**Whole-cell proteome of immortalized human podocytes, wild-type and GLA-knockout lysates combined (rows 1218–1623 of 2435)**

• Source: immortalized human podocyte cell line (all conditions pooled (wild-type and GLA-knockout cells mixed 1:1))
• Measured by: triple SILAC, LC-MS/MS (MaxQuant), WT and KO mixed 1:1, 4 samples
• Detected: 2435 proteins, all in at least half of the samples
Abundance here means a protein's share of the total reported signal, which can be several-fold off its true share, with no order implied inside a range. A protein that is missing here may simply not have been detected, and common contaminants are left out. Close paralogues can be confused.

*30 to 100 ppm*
• ACAA1 – 3-ketoacyl-CoA thiolase, peroxisomal
• AHNAK2 – Protein AHNAK2
• AIMP2 – Aminoacyl tRNA synthase complex-interacting multifunctional protein 2
• ALDH9A1 – 4-trimethylaminobutyraldehyde dehydrogenase
• AP1G1 – AP-1 complex subunit gamma-1
• APOL2 – Apolipoprotein L2
• ARFGAP1 – ADP-ribosylation factor GTPase-activating protein 1
• ARL1 – ADP-ribosylation factor-like protein 1
• BAG2 – BAG family molecular chaperone regulator 2
• BDH2 – Dehydrogenase/reductase SDR family member 6
• CARHSP1 – Calcium-regulated heat-stable protein 1
• CD59 – CD59 glycoprotein
• CD63 – CD63 antigen
• CD99 – CD99 antigen
• CLGN – Calmegin
• COL1A1 – Collagen alpha-1(I) chain
• COL4A2 – Collagen alpha-2(IV) chain
• COMMD9 – COMM domain-containing protein 9
• COMT – Catechol O-methyltransferase
• COPG2 – Coatomer subunit gamma-2
• COX5A – Cytochrome c oxidase subunit 5A, mitochondrial
• CPOX – Oxygen-dependent coproporphyrinogen-III oxidase, mitochondrial
• CSDE1 – Cold shock domain-containing protein E1
• CUL4B – Cullin-4B
• CYB5A – Cytochrome b5
• CYB5R1 – NADH-cytochrome b5 reductase 1
• DDX19A – ATP-dependent RNA helicase DDX19A
• DECR1 – 2,4-dienoyl-CoA reductase [(3E)-enoyl-CoA-producing], mitochondrial
• DHRS7 – Dehydrogenase/reductase SDR family member 7
• DIABLO – Diablo IAP-binding mitochondrial protein
• DNAJB6 – DnaJ homolog subfamily B member 6
• DPM1 – Dolichol-phosphate mannosyltransferase subunit 1
• DUT – Deoxyuridine 5'-triphosphate nucleotidohydrolase, mitochondrial
• DYSF – Dysferlin
• EIF1/EIF1B – Eukaryotic translation initiation factor 1
• EIF3H – Eukaryotic translation initiation factor 3 subunit H
• EIF4A2 – Eukaryotic initiation factor 4A-II
• ELAVL1 – ELAV-like protein 1
• ERLIN2 – Erlin-2
• ESYT2 – Extended synaptotagmin-2
• FAM162A – Protein FAM162A
• FAM98B – Protein FAM98B
• FBLIM1 – Filamin-binding LIM protein 1
• FN3KRP – Ketosamine-3-kinase
• FXR1 – RNA-binding protein FXR1
• GCLM – Glutamate--cysteine ligase regulatory subunit
• GFUS – GDP-L-fucose synthase
• GMFB – Glia maturation factor beta
• GORASP2 – Golgi reassembly-stacking protein 2
• HDAC1/HDAC2 – Histone deacetylase 1
• HMGN2 – Non-histone chromosomal protein HMG-17
• IDH3A – Isocitrate dehydrogenase [NAD] subunit alpha, mitochondrial
• JUP – Junction plakoglobin
• LGALS3BP – Galectin-3-binding protein
• LLGL1 – Lethal(2) giant larvae protein homolog 1
• MCTS1 – Malignant T-cell-amplified sequence 1
• ME2 – NAD-dependent malic enzyme, mitochondrial
• MOB1A/MOB1B – MOB kinase activator 1A
• MSH2 – DNA mismatch repair protein Msh2
• MSH6 – DNA mismatch repair protein Msh6
• MTPN – Myotrophin
• MYLK – Myosin light chain kinase, smooth muscle
• NAA10 – N-alpha-acetyltransferase 10
• NAGA – Alpha-N-acetylgalactosaminidase
• NAGLU – Alpha-N-acetylglucosaminidase
• NCSTN – Nicastrin
• NDUFB10 – NADH dehydrogenase [ubiquinone] 1 beta subcomplex subunit 10
• NDUFB4 – NADH dehydrogenase [ubiquinone] 1 beta subcomplex subunit 4
• NIT2 – Omega-amidase NIT2
• NMES1 – Normal mucosa of esophagus-specific gene 1 protein
• NUP155 – Nuclear pore complex protein Nup155
• OAT – Ornithine aminotransferase, mitochondrial
• OGA – Protein O-GlcNAcase
• OSBP – Oxysterol-binding protein 1
• PALM2AKAP2 – PALM2-AKAP2 fusion protein
• PBXIP1 – Pre-B-cell leukemia transcription factor-interacting protein 1
• PCK2 – Phosphoenolpyruvate carboxykinase [GTP], mitochondrial
• PDAP1 – 28 kDa heat- and acid-stable phosphoprotein
• PDCD10 – Programmed cell death protein 10
• PDHA1 – Pyruvate dehydrogenase E1 component subunit alpha, somatic form, mitochondrial
• PDS5B – Sister chromatid cohesion protein PDS5 homolog B
• PDXDC1/PDXDC2P – Pyridoxal-dependent decarboxylase domain-containing protein 1
• PFDN1 – Prefoldin subunit 1
• PGM2 – Phosphopentomutase
• PITRM1 – Presequence protease, mitochondrial
• PLIN2 – Perilipin-2
• POFUT1 – GDP-fucose protein O-fucosyltransferase 1
• POLR2B – DNA-directed RNA polymerase II subunit RPB2
• PPP1R7 – Protein phosphatase 1 regulatory subunit 7
• PPP2R5D – Serine/threonine-protein phosphatase 2A 56 kDa regulatory subunit delta isoform
• PRKAA1 – 5'-AMP-activated protein kinase catalytic subunit alpha-1
• PRKACA/PRKACB – cAMP-dependent protein kinase catalytic subunit alpha
• PRKAG1 – 5'-AMP-activated protein kinase subunit gamma-1
• PRPF40A – Pre-mRNA-processing factor 40 homolog A
• PSAP – Prosaposin
• PXN – Paxillin
• QDPR – Dihydropteridine reductase
• RAB13 – Ras-related protein Rab-13
• RAB18 – Ras-related protein Rab-18
• RAC2 – Ras-related C3 botulinum toxin substrate 2
• RAP2B – Ras-related protein Rap-2b
• RASA1 – Ras GTPase-activating protein 1
• RCC1 – Regulator of chromosome condensation
• RFTN1 – Raftlin
• SEC11A – Signal peptidase complex catalytic subunit SEC11A
• SEC24D – Protein transport protein Sec24D
• SEPHS1 – Selenide, water dikinase 1
• SGSH – N-sulphoglucosamine sulphohydrolase
• SGTA – Small glutamine-rich tetratricopeptide repeat-containing protein alpha
• SMC2 – Structural maintenance of chromosomes protein 2
• SNRPB/SNRPN – Small nuclear ribonucleoprotein-associated proteins B and B'
• SNX12 – Sorting nexin-12
• SRM – Spermidine synthase
• SSR3 – Translocon-associated protein subunit gamma
• STK24/STK25 – Serine/threonine-protein kinase 24
• STX7 – Syntaxin-7
• SUCLG1 – Succinate--CoA ligase [ADP/GDP-forming] subunit alpha, mitochondrial
• TBCB – Tubulin-folding cofactor B
• TCEA1 – Transcription elongation factor A protein 1
• TMA7 – Translation machinery-associated protein 7
• TMED4 – Transmembrane emp24 domain-containing protein 4
• TOLLIP – Toll-interacting protein
• TOR1AIP1 – Torsin-1A-interacting protein 1
• TRAM1 – Translocating chain-associated membrane protein 1
• TST – Thiosulfate sulfurtransferase
• TXNDC12 – Thioredoxin domain-containing protein 12
• UBE2H – Ubiquitin-conjugating enzyme E2 H
• UFM1 – Ubiquitin-fold modifier 1
• UMPS – Uridine 5'-monophosphate synthase
• UTRN – Utrophin
• VDAC2 – Non-selective voltage-gated ion channel VDAC2

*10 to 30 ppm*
• ABI1 – Abl interactor 1
• ABR – Active breakpoint cluster region-related protein
• ACOT13 – Acyl-coenzyme A thioesterase 13
• ACSL3 – Fatty acid CoA ligase Acsl3
• ACY1 – Aminoacylase-1
• ADD3 – Gamma-adducin
• AHCYL1/AHCYL2 – S-adenosylhomocysteine hydrolase-like protein 1
• AMPD2 – AMP deaminase 2
• AP1M1 – AP-1 complex subunit mu-1
• AP2S1 – AP-2 complex subunit sigma
• APOBEC3C – DNA dC->dU-editing enzyme APOBEC-3C
• ARF5 – ADP-ribosylation factor 5
• ARHGAP29 – Rho GTPase-activating protein 29
• ARMT1 – Damage-control phosphatase ARMT1
• ARPC5L – Actin-related protein 2/3 complex subunit 5-like protein
• ASPH – Aspartyl/asparaginyl beta-hydroxylase
• ATP6V1C1 – V-type proton ATPase subunit C 1
• ATP6V1H – V-type proton ATPase subunit H
• ATXN2L – Ataxin-2-like protein
• BACC1 – BPTF-associated chromatin complex component 1
• BANF1 – Barrier-to-autointegration factor
• BCAS2 – Pre-mRNA-splicing factor SPF27
• BCCIP – BRCA2 and CDKN1A-interacting protein
• BLVRB – Flavin reductase (NADPH)
• BPNT1 – 3'(2'),5'-bisphosphate nucleotidase 1
• BZW1 – eIF5-mimic protein 2
• CAMK2D – Calcium/calmodulin-dependent protein kinase type II subunit delta
• CASP7 – Caspase-7
• CBFB – Core-binding factor subunit beta
• CBR3 – Carbonyl reductase [NADPH] 3
• CD151 – CD151 antigen
• CD9 – CD9 antigen
• CDCP1 – CUB domain-containing protein 1
• CDIPT – CDP-diacylglycerol--inositol 3-phosphatidyltransferase
• CDK11A/CDK11B – Cyclin-dependent kinase 11A
• CDK4 – Cyclin-dependent kinase 4
• CHERP – Calcium homeostasis endoplasmic reticulum protein
• CHMP5 – Charged multivesicular body protein 5
• CMAS – N-acylneuraminate cytidylyltransferase
• CNOT1 – CCR4-NOT transcription complex subunit 1
• CNPY2 – Protein canopy homolog 2
• COPS6 – COP9 signalosome complex subunit 6
• COPS8 – COP9 signalosome complex subunit 8
• CPSF7 – Cleavage and polyadenylation specificity factor subunit 7
• CRKL – Crk-like protein
• CSNK2A2 – Casein kinase II subunit alpha'
• CYB5B – Cytochrome b5 type B
• DAB2 – Disabled homolog 2
• DAP3 – Small ribosomal subunit protein mS29
• DCTD – Deoxycytidylate deaminase
• DCUN1D1 – DCN1-like protein 1
• DCXR – L-xylulose reductase
• DDX23 – Probable ATP-dependent RNA helicase DDX23
• DDX46 – Probable ATP-dependent RNA helicase DDX46
• DENR – Density-regulated protein
• DGKA – Diacylglycerol kinase alpha
• DHFR – Dihydrofolate reductase
• DLAT – Dihydrolipoyllysine-residue acetyltransferase component of pyruvate dehydrogenase complex, mitochondrial
• DNAJC8 – DnaJ homolog subfamily C member 8
• DNPH1 – 5-hydroxymethyl-dUMP N-hydrolase
• DOHH – Deoxyhypusine hydroxylase
• DOP1B – Protein DOP1B
• DPP7 – Dipeptidyl peptidase 2
• DPY30 – Protein dpy-30 homolog
• DRAP1 – Dr1-associated corepressor
• DRG1 – Developmentally-regulated GTP-binding protein 1
• DSP – Desmoplakin
• DYNC1LI2 – Cytoplasmic dynein 1 light intermediate chain 2
• DYNLT1 – Dynein light chain Tctex-type 1
• ECI2 – Enoyl-CoA delta isomerase 2
• EEF1E1 – Eukaryotic translation elongation factor 1 epsilon-1
• EIF2AK2 – Interferon-induced, double-stranded RNA-activated protein kinase
• EIF5 – Eukaryotic translation initiation factor 5
• EMC1 – ER membrane protein complex subunit 1
• EMD – Emerin
• ENOPH1 – Enolase-phosphatase E1
• EPB41L3 – Band 4.1-like protein 3
• ERH – Enhancer of rudimentary homolog
• ETF1 – Eukaryotic peptide chain release factor subunit 1
• FAH – Fumarylacetoacetase
• FAHD1 – Oxaloacetate tautomerase FAHD1, mitochondrial
• FAM120A – Constitutive coactivator of PPAR-gamma-like protein 1
• FAM50A – Protein FAM50A
• FBN1 – Fibrillin-1
• FKBP10 – Peptidyl-prolyl cis-trans isomerase FKBP10
• FNDC3B – Fibronectin type III domain-containing protein 3B
• FTL – Ferritin light chain
• FUS – RNA-binding protein FUS
• GALK1 – Galactokinase
• GIGYF2 – GRB10-interacting GYF protein 2
• GIPC1 – PDZ domain-containing protein GIPC1
• GLG1 – Golgi apparatus protein 1
• GMPPA – Mannose-1-phosphate guanylyltransferase regulatory subunit alpha
• GNA13 – Guanine nucleotide-binding protein subunit alpha-13
• GOLIM4 – Golgi integral membrane protein 4
• GOLPH3 – Golgi phosphoprotein 3
• GOSR2 – Golgi SNAP receptor complex member 2
• GPS1 – COP9 signalosome complex subunit 1
• GPX4 – Phospholipid hydroperoxide glutathione peroxidase GPX4
• GTF2I – General transcription factor II-I
• H3C15/H3-4/H3-3A/… – Histone H3.2
• HCFC1 – Host cell factor 1
• HDGFL2 – Hepatoma-derived growth factor-related protein 2
• HMGCL – Hydroxymethylglutaryl-CoA lyase, mitochondrial
• HNRNPL – Heterogeneous nuclear ribonucleoprotein L
• HSPA2 – Heat shock-related 70 kDa protein 2
• HTATSF1 – 17S U2 SnRNP complex component HTATSF1
• IARS2 – Isoleucine--tRNA ligase, mitochondrial
• IDH1 – Isocitrate dehydrogenase [NADP] cytoplasmic
• IPO4 – Importin-4
• ISG15 – Ubiquitin-like protein ISG15
• ISOC2 – Isochorismatase domain-containing protein 2
• KIF11 – Kinesin-like protein KIF11
• LIMA1 – LIM domain and actin-binding protein 1
• LMNB1 – Lamin-B1
• LRBA – Lipopolysaccharide-responsive and beige-like anchor protein
• LSM1 – U6 snRNA-associated Sm-like protein LSm1
• LSM2 – U6 snRNA-associated Sm-like protein LSm2
• LSM3 – U6 snRNA-associated Sm-like protein LSm3
• LSM4 – U6 snRNA-associated Sm-like protein LSm4
• M6PR – Cation-dependent mannose-6-phosphate receptor
• MAGED2 – Melanoma-associated antigen D2
• MAGOHB – Protein mago nashi homolog 2
• MAN2A1 – Alpha-mannosidase 2
• MAP1A – Microtubule-associated protein 1A
• MAP1LC3A – Microtubule-associated protein 1 light chain 3 alpha
• MAP1S – Microtubule-associated protein 1S
• MAPK14 – Mitogen-activated protein kinase 14
• MAVS – Mitochondrial antiviral-signaling protein
• MLEC – Malectin
• MMS19 – MMS19 nucleotide excision repair protein homolog
• MPST – 3-mercaptopyruvate sulfurtransferase
• MRPL13 – Large ribosomal subunit protein uL13m
• MRPL4 – Large ribosomal subunit protein uL4m
• MRPL43 – Large ribosomal subunit protein mL43
• MRPL47 – Large ribosomal subunit protein uL29m
• MRPL49 – Large ribosomal subunit protein mL49
• MRPS16 – Small ribosomal subunit protein bS16m
• MRPS22 – Small ribosomal subunit protein mS22
• MRPS23 – Small ribosomal subunit protein mS23
• MRPS34 – Small ribosomal subunit protein mS34
• MRPS9 – Small ribosomal subunit protein uS9m
• MT2A/MT1X/MT1G/… – Metallothionein-2
• MTA2 – Metastasis-associated protein MTA2
• MXRA7 – Matrix-remodeling-associated protein 7
• MYCBP – c-Myc-binding protein
• MYG1 – MYG1 exonuclease
• NAE1 – NEDD8-activating enzyme E1 regulatory subunit
• NCAPD2 – Condensin complex subunit 1
• NCBP1 – Nuclear cap-binding protein subunit 1
• NDUFA10 – NADH dehydrogenase [ubiquinone] 1 alpha subcomplex subunit 10, mitochondrial
• NDUFA13 – NADH dehydrogenase [ubiquinone] 1 alpha subcomplex subunit 13
• NDUFA5 – NADH dehydrogenase [ubiquinone] 1 alpha subcomplex subunit 5
• NDUFA8 – NADH dehydrogenase [ubiquinone] 1 alpha subcomplex subunit 8
• NDUFA9 – NADH dehydrogenase [ubiquinone] 1 alpha subcomplex subunit 9, mitochondrial
• NDUFB9 – NADH dehydrogenase [ubiquinone] 1 beta subcomplex subunit 9
• NDUFS8 – NADH dehydrogenase [ubiquinone] iron-sulfur protein 8, mitochondrial
• NECAP2 – Adaptin ear-binding coat-associated protein 2
• NEDD8 – Ubiquitin-like protein NEDD8
• NOMO2/NOMO1/NOMO3 – BOS complex subunit NOMO2
• NRBP1 – Nuclear receptor-binding protein
• NRDC – Nardilysin
• NSDHL – Sterol-4-alpha-carboxylate 3-dehydrogenase, decarboxylating
• NTMT1 – N-terminal Xaa-Pro-Lys N-methyltransferase 1
• NTPCR – Cancer-related nucleoside-triphosphatase
• NUCB1 – Nucleobindin-1
• NUDT1 – Oxidized purine nucleoside triphosphate hydrolase
• NUP93 – Nuclear pore complex protein Nup93
• OPA1 – Dynamin-like GTPase OPA1, mitochondrial
• OPTN – Optineurin
• P3H2 – Prolyl 3-hydroxylase 2
• PACS1 – Phosphofurin acidic cluster sorting protein 1
• PARP4 – Protein mono-ADP-ribosyltransferase PARP4
• PAWR – PRKC apoptosis WT1 regulator protein
• PCNP – PEST proteolytic signal-containing nuclear protein
• PCYOX1 – Prenylcysteine oxidase 1
• PDIA5 – Protein disulfide-isomerase A5
• PDS5A – Sister chromatid cohesion protein PDS5 homolog A
• PEF1 – Peflin
• PFDN6 – Prefoldin subunit 6
• PITPNA – Phosphatidylinositol transfer protein alpha isoform
• PITPNB – Phosphatidylinositol transfer protein beta isoform
• PLPBP – Pyridoxal phosphate homeostasis protein
• PMPCA – Mitochondrial-processing peptidase subunit alpha
• PMVK – Phosphomevalonate kinase
• POLR2H – DNA-directed RNA polymerases I, II, and III subunit RPABC3
• PPP1R10 – Serine/threonine-protein phosphatase 1 regulatory subunit 10
• PPP2R2A/PPP2R2B/PPP2R2D – Serine/threonine-protein phosphatase 2A 55 kDa regulatory subunit B alpha isoform
• PPP6R3 – Serine/threonine-protein phosphatase 6 regulatory subunit 3
• PRAF2 – PRA1 family protein 2
• PRMT5 – Protein arginine N-methyltransferase 5
• PROCR – Endothelial protein C receptor
• PRPSAP1 – Phosphoribosyl pyrophosphate synthase-associated protein 1
• PRPSAP2 – Phosphoribosyl pyrophosphate synthase-associated protein 2
• PRRC1 – Protein PRRC1
• PTCD3 – Small ribosomal subunit protein mS39
• PTK7 – Inactive tyrosine-protein kinase 7
• PTPN11 – Tyrosine-protein phosphatase non-receptor type 11
• PTRH2 – Peptidyl-tRNA hydrolase 2, mitochondrial
• PYCARD – Apoptosis-associated speck-like protein containing a CARD
• PYGM – Glycogen phosphorylase, muscle form
• RAB21 – Ras-related protein Rab-21
• RAB3GAP2 – Rab3 GTPase-activating protein non-catalytic subunit
• RAB5A – Ras-related protein Rab-5A
• RAP1GDS1 – Rap1 GTPase-GDP dissociation stimulator 1
• RBM12 – RNA-binding protein 12
• RBM25 – RNA-binding protein 25
• RBPMS – RNA-binding protein with multiple splicing
• RFC2 – Replication factor C subunit 2
• RFC5 – Replication factor C subunit 5
• RHEB – GTP-binding protein Rheb
• RHOG – Rho-related GTP-binding protein RhoG
• RNASET2 – Ribonuclease T2
• ROCK2 – Rho-associated protein kinase 2
• RPA3 – Replication protein A 14 kDa subunit
• RPL36AL – Ribosomal protein eL42-like
• RPS27 – Small ribosomal subunit protein eS27
• RRAS2 – Ras-related protein R-Ras2
• RRM2B – Ribonucleoside-diphosphate reductase subunit M2 B
• SCAMP1 – Secretory carrier-associated membrane protein 1
• SCAMP3 – Secretory carrier-associated membrane protein 3
• SCAMP4 – Secretory carrier-associated membrane protein 4
• SCO1 – Protein SCO1 homolog, mitochondrial
• SDF4 – 45 kDa calcium-binding protein
• SDHB – Succinate dehydrogenase [ubiquinone] iron-sulfur subunit, mitochondrial
• SERPINE1 – Plasminogen activator inhibitor 1
• SF3A3 – Splicing factor 3A subunit 3
• SFXN1 – Sideroflexin-1
• SH3GLB1 – Endophilin-B1
• SKIC3 – Superkiller complex protein 3
• SKP1 – S-phase kinase-associated protein 1
• SLC16A1 – Monocarboxylate transporter 1
• SLC1A5 – Neutral amino acid transporter B(0)
• SLC2A1 – Solute carrier family 2, facilitated glucose transporter member 1
• SMS – Spermine synthase
• SMTN – Smoothelin
• SNRPA1 – U2 small nuclear ribonucleoprotein A'
• SOAT1 – Sterol O-acyltransferase 1
• SPART – Spartin
• SQSTM1 – Sequestosome-1
• SRGAP2/SRGAP2C – SLIT-ROBO Rho GTPase-activating protein 2
• SRP54 – Signal recognition particle subunit SRP54
• SSH3 – Protein phosphatase Slingshot homolog 3
• STK10 – Serine/threonine-protein kinase 10
• SUCLG2 – Succinate--CoA ligase [GDP-forming] subunit beta, mitochondrial
• TFAM – Transcription factor A, mitochondrial
• TIMM13 – Mitochondrial import inner membrane translocase subunit Tim13
• TM9SF2 – Transmembrane 9 superfamily member 2
• TMED5 – Transmembrane emp24 domain-containing protein 5
• TMEM14C – Transmembrane protein 14C
• TMEM165 – Putative divalent cation/proton antiporter TMEM165
• TNPO3 – Transportin-3
• TOMM70 – Mitochondrial import receptor subunit TOM70
• TOR1A – Torsin-1A
• TPP2 – Tripeptidyl-peptidase 2
• TRAP1 – Heat shock protein 75 kDa, mitochondrial
• TRIM16 – Tripartite motif-containing protein 16
• TRMT112 – Multifunctional methyltransferase subunit TRM112-like protein
• TSR1 – Pre-rRNA-processing protein TSR1 homolog
• TTLL12 – Tubulin--tyrosine ligase-like protein 12
• TTYH3 – Protein tweety homolog 3
• TUBG1/TUBG2 – Tubulin gamma-1 chain
• TXLNA – Alpha-taxilin
• TYMS – Thymidylate synthase
• UNC45A – Protein unc-45 homolog A
• UQCRB – Cytochrome b-c1 complex subunit 7
• UQCRFS1/UQCRFS1P1 – Cytochrome b-c1 complex subunit Rieske, mitochondrial
• UQCRQ – Cytochrome b-c1 complex subunit 8
• USP10 – Ubiquitin carboxyl-terminal hydrolase 10
• VTA1 – Vacuolar protein sorting-associated protein VTA1 homolog
• WASF2 – Actin-binding protein WASF2
• WASHC2C/WASHC2A – WASH complex subunit 2C
• YAP1 – Transcriptional coactivator YAP1
• YBX3 – Y-box-binding protein 3
• ZW10 – Centromere/kinetochore protein zw10 homolog